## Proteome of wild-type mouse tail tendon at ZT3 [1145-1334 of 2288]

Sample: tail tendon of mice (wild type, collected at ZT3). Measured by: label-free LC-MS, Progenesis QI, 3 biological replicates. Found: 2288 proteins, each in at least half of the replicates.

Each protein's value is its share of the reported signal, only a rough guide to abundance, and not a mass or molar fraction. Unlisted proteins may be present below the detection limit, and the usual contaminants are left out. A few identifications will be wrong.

| rank | gene | accession | protein name | abundance (ppm) |
| --- | --- | --- | --- | --- |
| 1145 | Vapb | Q9QY76 | Vesicle-associated membrane protein-associated protein B | 22 |
| 1146 | Gnao1 | P18872 | Guanine nucleotide-binding protein G(o) subunit alpha | 22 |
| 1147 | Pura | P42669 | Transcriptional activator protein Pur-alpha | 22 |
| 1148 | Ccdc47 | Q0VBU4 | Coiled-coil domain containing 47 | 22 |
| 1149 | Adh1 | P00329 | Alcohol dehydrogenase 1 | 22 |
| 1150 | Psmd7 | A1L3B8 | 26S proteasome non-ATPase regulatory subunit 7 | 22 |
| 1151 | Psmd3 | P14685 | 26S proteasome non-ATPase regulatory subunit 3 | 22 |
| 1152 | Atg7 | A0A0A0MQN4 | Ubiquitin-like modifier-activating enzyme ATG7 | 21 |
| 1153 | Q3TV85 | Q3TV85 | Ras-related protein Rab-34 | 21 |
| 1154 | Phb | PHB_MOUSE | Prohibitin | 21 |
| 1155 | Hsd17b11 | Q9EQ06 | Estradiol 17-beta-dehydrogenase 11 | 21 |
| 1156 | Ccdc80 | Q8R2G6 | Coiled-coil domain-containing protein 80 | 21 |
| 1157 | Atp5f1c | Q91VR2 | ATP synthase F(1) complex subunit gamma, mitochondrial | 21 |
| 1158 | Preb | PREB_MOUSE | Prolactin regulatory element-binding protein | 21 |
| 1159 | Bag3 | Q9JLV1 | BAG family molecular chaperone regulator 3 | 21 |
| 1160 | Pabpc1 | P29341 | Polyadenylate-binding protein 1 | 21 |
| 1161 | Ldhb | P16125 | L-lactate dehydrogenase B chain | 21 |
| 1162 | Usb1 | A0A0R4J0E0 | U6 snRNA phosphodiesterase | 21 |
| 1163 | Sh3glb1 | Q9JK48 | Endophilin-B1 | 21 |
| 1164 | Eef1g | Q9D8N0 | Elongation factor 1-gamma | 21 |
| 1165 | Anxa7 | Q3TJ49 | Annexin | 21 |
| 1166 | Pabpc5 | Q8C7D3 | Poly A binding protein, cytoplasmic 5 | 21 |
| 1167 | Uso1 | Q9Z1Z0 | General vesicular transport factor p115 | 21 |
| 1168 | Lactb | A0PJ65 | Lactb protein | 20 |
| 1169 | Psma5 | Q3TUI9 | Proteasome subunit alpha type | 20 |
| 1170 | Nsrp1 | Q5NCR9 | Nuclear speckle splicing regulatory protein 1 | 20 |
| 1171 | Tpr | F6RX08 | Nucleoprotein TPR | 20 |
| 1172 | Ran | P62827 | GTP-binding nuclear protein Ran | 20 |
| 1173 | Use1 | Q9CQ56 | Vesicle transport protein USE1 | 20 |
| 1174 | Rnase4 | Q5UCA9 | Ribonuclease 4 | 20 |
| 1175 | Nop56 | Q3USZ5 | Putative uncharacterized protein | 20 |
| 1176 | Gpx4 | Q3TI34 | Glutathione peroxidase | 20 |
| 1177 | Zfp207 | B1AQG7 | BUB3-interacting and GLEBS motif-containing protein ZNF207 | 20 |
| 1178 | Gulp1 | Q0PNF0 | PTB domain-containing engulfment adapter protein 1 | 20 |
| 1179 | Dclk2 | Q6PGN3 | Serine/threonine-protein kinase DCLK2 | 20 |
| 1180 | Ctbp1 | A0A0J9YU62 | C-terminal-binding protein 1 | 20 |
| 1181 | Srp68 | Q8BMA6 | Signal recognition particle subunit SRP68 | 20 |
| 1182 | Psap | Q3TWM9 | Putative uncharacterized protein | 20 |
| 1183 | rps14 | O70569 | Ribosomal protein S14 | 20 |
| 1184 | Klhl41 | A2AUC9 | Kelch-like protein 41 | 20 |
| 1185 | Sucla2 | Q3U6C7 | Succinyl-CoA ligase subunit beta | 20 |
| 1186 | Hnrnph2 | P70333 | Heterogeneous nuclear ribonucleoprotein H2 | 20 |
| 1187 | Ahcy | P50247 | Adenosylhomocysteinase | 20 |
| 1188 | Calu | Q3TL33 | Putative uncharacterized protein | 20 |
| 1189 | NMDA2C | Q61984 | N-methyl-D-aspartate receptor subunit NR2C | 20 |
| 1190 | Echs1 | Q8BH95 | Enoyl-CoA hydratase, mitochondrial | 20 |
| 1191 | Fam114a1 | Q9D281 | Protein Noxp20 | 20 |
| 1192 | Timp2 | P25785 | Metalloproteinase inhibitor 2 | 20 |
| 1193 | Dusp3 | B1AQF4 | Dual-specificity protein phosphatase 3 | 20 |
| 1194 | Cd109 | A6MDD3 | CD109 antigen | 20 |
| 1195 | Fam49a | FA49A_MOUSE | Protein FAM49A | 20 |
| 1196 | Arpc4 | P59999 | Actin-related protein 2/3 complex subunit 4 | 20 |
| 1197 | Ptges3 | Q9R0Q7 | Prostaglandin E synthase 3 | 20 |
| 1198 | Rps28 | G3UYV7 | 40S ribosomal protein S28 | 20 |
| 1199 | Gabra5 | Q8BHJ7 | Gamma-aminobutyric acid receptor subunit alpha-5 | 19 |
| 1200 | Stx12 | Q3TDG9 | Putative uncharacterized protein | 19 |
| 1201 | Pcca | H3BL62 | Propionyl-CoA carboxylase alpha chain, mitochondrial | 19 |
| 1202 | Erc1 | Q99MI1 | ELKS/Rab6-interacting/CAST family member 1 | 19 |
| 1203 | Mprip | Q5SWZ5 | Myosin phosphatase Rho-interacting protein | 19 |
| 1204 | Usp34 | Q6ZQ93 | Ubiquitin carboxyl-terminal hydrolase 34 | 19 |
| 1205 | Nucb2 | P81117 | Nucleobindin-2 | 19 |
| 1206 | Nceh1 | Q8BLF1 | Neutral cholesterol ester hydrolase 1 | 19 |
| 1207 | Ctsb | P10605 | Cathepsin B | 19 |
| 1208 | Nedd4 | B2RSC8 | E3 ubiquitin-protein ligase NEDD4 | 19 |
| 1209 | Sirt7 | A2ABY8 | NAD-dependent protein deacetylase sirtuin-7 | 19 |
| 1210 | Gpx7 | Q3TNK3 | Glutathione peroxidase | 19 |
| 1211 | C1qa | P98086 | Complement C1q subcomponent subunit A | 19 |
| 1212 | Lamtor5 | G3UW70 | Ragulator complex protein LAMTOR5 | 19 |
| 1213 | Dynll1 | P63168 | Dynein light chain 1, cytoplasmic | 19 |
| 1214 | Selenbp1 | P17563 | Methanethiol oxidase | 19 |
| 1215 | Entpd2 | O55026 | Ectonucleoside triphosphate diphosphohydrolase 2 | 19 |
| 1216 | Nsf | P46460 | Vesicle-fusing ATPase | 19 |
| 1217 | Psma8 | PSA7L_MOUSE | Proteasome subunit alpha type-7-like | 19 |
| 1218 | Grhpr | Q91Z53 | Glyoxylate reductase/hydroxypyruvate reductase | 19 |
| 1219 | Ndufb4 | Q9CQC7 | NADH dehydrogenase [ubiquinone] 1 beta subcomplex subunit 4 | 19 |
| 1220 | Khsrp | Q3U0V1 | Far upstream element-binding protein 2 | 19 |
| 1221 | Slc22a1 | O08966 | Solute carrier family 22 member 1 | 19 |
| 1222 | Mta1 | Q8K4B0 | Metastasis-associated protein MTA1 | 19 |
| 1223 | Fzd9 | Q9R216 | Frizzled-9 | 19 |
| 1224 | F13b | Q3UER0 | Putative uncharacterized protein | 19 |
| 1225 | Sptbn4 | E9PX29 | Protein Sptbn4 | 19 |
| 1226 | Tbc1d8b | A3KGB4 | TBC1 domain family member 8B | 19 |
| 1227 | Hpcal1 | P62748 | Hippocalcin-like protein 1 | 19 |
| 1228 | LOC72520 | Q05CR0 | LOC72520 protein | 19 |
| 1229 | Rpl32 | P62911 | Large ribosomal subunit protein eL32 | 18 |
| 1230 | Vcam1 | Q91X98 | Vascular cell adhesion molecule 1 | 18 |
| 1231 | S100a6 | P14069 | Protein S100-A6 | 18 |
| 1232 | Ptpn6 | Q3TE70 | Tyrosine-protein phosphatase non-receptor type | 18 |
| 1233 | Efemp2 | Q9WVJ9 | EGF-containing fibulin-like extracellular matrix protein 2 | 18 |
| 1234 | Xpnpep1 | Q6P1B1 | Xaa-Pro aminopeptidase 1 | 18 |
| 1235 | Add3 | Q9QYB5 | Gamma-adducin | 18 |
| 1236 | Crk | F7D232 | Adapter molecule crk | 18 |
| 1237 | Cope | O89079 | Coatomer subunit epsilon | 18 |
| 1238 | P01675 | P01675 | Ig kappa chain V-VI region XRPC 44 | 18 |
| 1239 | Cilp | Q66K08 | Cartilage intermediate layer protein 1 | 18 |
| 1240 | Endod1 | Q8C522 | Endonuclease domain-containing 1 protein | 18 |
| 1241 | Atp5pf | P97450 | ATP synthase peripheral stalk subunit F6, mitochondrial | 18 |
| 1242 | Ndrg1 | Q62433 | Protein NDRG1 | 18 |
| 1243 | Ptges2 | Q8BWM0 | Prostaglandin E synthase 2 | 18 |
| 1244 | Rars1 | Q9D0I9 | Arginine--tRNA ligase, cytoplasmic | 18 |
| 1245 | Tmem2 | TMEM2_MOUSE | Transmembrane protein 2 | 18 |
| 1246 | Palmd | Q3UVT7 | Palmdelphin | 18 |
| 1247 | Kdm7a | Q3UWM4 | Lysine-specific demethylase 7A | 18 |
| 1248 | Rpl19 | A2A547 | Ribosomal protein L19 | 18 |
| 1249 | Fermt2 | Q8CIB5 | Fermitin family homolog 2 | 18 |
| 1250 | Gstm6 | O35660 | Glutathione S-transferase Mu 6 | 18 |
| 1251 | Angptl2 | Q9R045 | Angiopoietin-related protein 2 | 18 |
| 1252 | Hnrnpl | Q3UMT7 | Putative uncharacterized protein | 17 |
| 1253 | Rpl10 | I7HLV2 | 60S ribosomal protein L10 | 17 |
| 1254 | Lonp1 | Q8CGK3 | Lon protease homolog, mitochondrial | 17 |
| 1255 | Qdpr | A0A0G2JGJ1 | Dihydropteridine reductase | 17 |
| 1256 | Clic1 | Q9Z1Q5 | Chloride intracellular channel protein 1 | 17 |
| 1257 | Lars1 | Q8BMJ2 | Leucine--tRNA ligase, cytoplasmic | 17 |
| 1258 | Ddx4 | Q61496 | ATP-dependent RNA helicase DDX4 | 17 |
| 1259 | Ddb1 | Q3U1J4 | DNA damage-binding protein 1 | 17 |
| 1260 | Acp1 | Q9D358 | Low molecular weight phosphotyrosine protein phosphatase | 17 |
| 1261 | Col8a1 | Q00780 | Collagen alpha-1(VIII) chain | 17 |
| 1262 | Tcp1 | P11983 | T-complex protein 1 subunit alpha | 17 |
| 1263 | Scfd1 | Q8BRF7 | Sec1 family domain-containing protein 1 | 17 |
| 1264 | Kank2 | Q8BX02 | KN motif and ankyrin repeat domain-containing protein 2 | 17 |
| 1265 | O70402 | O70402 | Kinesin-like protein | 17 |
| 1266 | Ddost | Q3UC51 | Dolichyl-diphosphooligosaccharide--protein glycosyltransferase 48 kDa subunit | 17 |
| 1267 | Rab5c | Q3TJ39 | RAB5C, member RAS oncogene family, isoform CRA_a | 17 |
| 1268 | Pycr1 | Q922W5 | Pyrroline-5-carboxylate reductase 1, mitochondrial | 17 |
| 1269 | Naxe | Q8K4Z3 | NAD(P)H-hydrate epimerase | 17 |
| 1270 | Ggt5 | Q9Z2A9 | Glutathione hydrolase 5 proenzyme | 17 |
| 1271 | Strap | Q9Z1Z2 | Serine-threonine kinase receptor-associated protein | 17 |
| 1272 | Ubtf | P25976 | Nucleolar transcription factor 1 | 17 |
| 1273 | Faf2 | Q3TDN2 | FAS-associated factor 2 | 16 |
| 1274 | Arpc3 | Q9JM76 | Actin-related protein 2/3 complex subunit 3 | 16 |
| 1275 | Taf15 | F6QCI0 | Protein Taf15 | 16 |
| 1276 | Dnah7b | A0A087WPC9 | Protein Dnah7b | 16 |
| 1277 | Gm16519 | F8VQK7 | Protein Gm16519 | 16 |
| 1278 | Pdlim7 | Q3TJD7 | PDZ and LIM domain protein 7 | 16 |
| 1279 | G6pdx | Q00612 | Glucose-6-phosphate 1-dehydrogenase X | 16 |
| 1280 | Mmp2 | P33434 | 72 kDa type IV collagenase | 16 |
| 1281 | Ermp1 | Q3UVK0 | Endoplasmic reticulum metallopeptidase 1 | 16 |
| 1282 | Mecr | Q9DCS3 | Enoyl-[acyl-carrier-protein] reductase, mitochondrial | 16 |
| 1283 | Srsf3 | P84104 | Serine/arginine-rich splicing factor 3 | 16 |
| 1284 | Nek11 | D3Z1E7 | Serine/threonine-protein kinase Nek11 | 16 |
| 1285 | Nfic | P70255 | Nuclear factor 1 C-type | 16 |
| 1286 | Slc1a5 | Q3UFR4 | Amino acid transporter | 16 |
| 1287 | Dhrs4 | Q99LB2 | Dehydrogenase/reductase SDR family member 4 | 16 |
| 1288 | Sec23b | Q9D662 | Protein transport protein Sec23B | 16 |
| 1289 | Pak2 | Q8CIN4 | Serine/threonine-protein kinase PAK 2 | 16 |
| 1290 | Nemf | Q8CCP0 | Ribosome quality control complex subunit NEMF | 16 |
| 1291 | Gng2 | P63213 | Guanine nucleotide-binding protein G(I)/G(S)/G(O) subunit gamma-2 | 16 |
| 1292 | Golga2 | Q921M4 | Golgin subfamily A member 2 | 16 |
| 1293 | Atl3 | Q91YH5 | Atlastin-3 | 16 |
| 1294 | Ca1 | P13634 | Carbonic anhydrase 1 | 16 |
| 1295 | Sun2 | Q8BJS4 | SUN domain-containing protein 2 | 16 |
| 1296 | Arpin | Q9D0A3 | Arpin | 16 |
| 1297 | Sirt2 | Q8VDQ8 | NAD-dependent protein deacetylase sirtuin-2 | 16 |
| 1298 | Rpl21 | Q4VA28 | Ribosomal protein L21 | 15 |
| 1299 | Hsd17b4 | Q3TT11 | Putative uncharacterized protein | 15 |
| 1300 | D10Jhu81e | ES1_MOUSE | ES1 protein homolog, mitochondrial | 15 |
| 1301 | Ikbkg | O88522 | NF-kappa-B essential modulator | 15 |
| 1302 | Psma7 | Q3TN31 | Proteasome subunit alpha type | 15 |
| 1303 | Pea15a | D3Z375 | Astrocytic phosphoprotein PEA-15 | 15 |
| 1304 | Pdia5 | Q921X9 | Protein disulfide-isomerase A5 | 15 |
| 1305 | Fermt3 | Q8K1B8 | Fermitin family homolog 3 | 15 |
| 1306 | Ppp1cb | P62141 | Serine/threonine-protein phosphatase PP1-beta catalytic subunit | 15 |
| 1307 | Myoz1 | Q9JK37 | Myozenin-1 | 15 |
| 1308 | Serhl | F6TMN2 | Serine hydrolase-like protein | 15 |
| 1309 | Psmb1 | O09061 | Proteasome subunit beta type-1 | 15 |
| 1310 | Hnrnpdl | Q9Z130 | Heterogeneous nuclear ribonucleoprotein D-like | 15 |
| 1311 | Cnn2 | Q08093 | Calponin-2 | 15 |
| 1312 | Hdgf | P51859 | Hepatoma-derived growth factor | 15 |
| 1313 | Capns1 | O88456 | Calpain small subunit 1 | 15 |
| 1314 | Ly6c1 | A0A087WNZ5 | Lymphocyte antigen 6C1 | 15 |
| 1315 | Nnt | Q61941 | NAD(P) transhydrogenase, mitochondrial | 15 |
| 1316 | Aars1 | Q8BGQ7 | Alanine--tRNA ligase, cytoplasmic | 15 |
| 1317 | Ap2a1 | P17426 | AP-2 complex subunit alpha-1 | 15 |
| 1318 | Picalm | Q570Z8 | MKIAA4114 protein | 15 |
| 1319 | Lamp2 | Q3UIW3 | Putative uncharacterized protein | 15 |
| 1320 | Apoc1 | P34928 | Apolipoprotein C-I | 15 |
| 1321 | Prpf4b | PRP4B_MOUSE | Serine/threonine-protein kinase PRP4 homolog | 15 |
| 1322 | Srsf4 | Q8VE97 | Serine/arginine-rich splicing factor 4 | 15 |
| 1323 | Ndufs3 | Q9DCT2 | NADH dehydrogenase [ubiquinone] iron-sulfur protein 3, mitochondrial | 15 |
| 1324 | H2-D1 | P14426 | H-2 class I histocompatibility antigen, D-K alpha chain | 15 |
| 1325 | Dock5 | B2RY04 | Dedicator of cytokinesis protein 5 | 15 |
| 1326 | Fyco1 | Q8VDC1 | FYVE and coiled-coil domain-containing protein 1 | 15 |
| 1327 | Cad | B2RQC6 | Multifunctional protein CAD | 15 |
| 1328 | Gsta4 | P24472 | Glutathione S-transferase A4 | 15 |
| 1329 | Cfap43 | E9Q7R9 | Cilia- and flagella-associated protein 43 | 14 |
| 1330 | Iars2 | Q8BIJ6 | Isoleucine--tRNA ligase, mitochondrial | 14 |
| 1331 | Lrpap1 | P55302 | Alpha-2-macroglobulin receptor-associated protein | 14 |
| 1332 | Gm14214 | V9GX35 | Protein Gm14214 | 14 |
| 1333 | Gnb3 | Q61011 | Guanine nucleotide-binding protein G(I)/G(S)/G(T) subunit beta-3 | 14 |
| 1334 | Xdh | Q00519 | Xanthine dehydrogenase/oxidase | 14 |